## Zdhhc15, Palmitoyltransferase ZDHHC15 in Mus musculus [Q8BGJ0]

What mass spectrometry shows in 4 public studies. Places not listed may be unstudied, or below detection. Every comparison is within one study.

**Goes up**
EpCAM+ colonic epithelial cells sorted from distal colon of C57BL/6 mice; wild-type C. rodentium-attached cells (6 dpi) vs uninfected: 3.5-fold (n=3)
EpCAM+ colonic epithelial cells sorted from distal colon of C57BL/6 mice; CRM12 C. rodentium-attached cells (6 dpi) vs uninfected: 3.1-fold (n=3)
cranial motor neurons induced from mouse embryonic stem cells; cyclopiazonic acid (36 h) vs untreated: 1.3-fold (n=2)
murine T cells; hypoxia vs normoxia, wild type: 2.5-fold (n=4)

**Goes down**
EpCAM+ colonic epithelial cells sorted from distal colon of C57BL/6 mice; C. rodentium-attached vs non-attached cells, CRM12 infection at 6 dpi: 1.3-fold (n=3)
allograft tumors of mouse melanoma cells grown in C57BL/6 mice; Ndufs4 knockout vs non-targeting control: 5-fold (n=4)